CLK2, Secretory carrier-associated membrane protein, Equus caballus

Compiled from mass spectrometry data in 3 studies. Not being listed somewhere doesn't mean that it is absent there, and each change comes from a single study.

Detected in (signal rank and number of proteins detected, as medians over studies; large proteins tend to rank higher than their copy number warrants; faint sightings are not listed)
* deep digital flexor tendon [rank 1500 of 3900 (1 study)]
* superficial digital flexor tendon [rank 1800 of 4600 (1 study)]
* common digital extensor tendon [rank 1700 of 3800 (1 study)]
* myofibroblasts [rank 1600 of 3200 (1 study)]
* articular cartilage [rank 1600 of 3000 (1 study)]